# PA3944 Acetyltransferase PA3944, Pseudomonas aeruginosa

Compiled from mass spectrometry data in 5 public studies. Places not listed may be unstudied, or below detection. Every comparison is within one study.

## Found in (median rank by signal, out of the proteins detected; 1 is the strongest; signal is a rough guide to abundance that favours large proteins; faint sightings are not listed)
cultured cells — rank 1900 of 3800 (4 studies, 1200 to 2200)
cultured cells (Pseudomonas aeruginosa with Pseudomonas phage phiKZ) — rank 2300 of 3300 (1 study)

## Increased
Pseudomonas aeruginosa PAO1 cells | 10 µM D3 vs DMSO | 1.6× (n=4)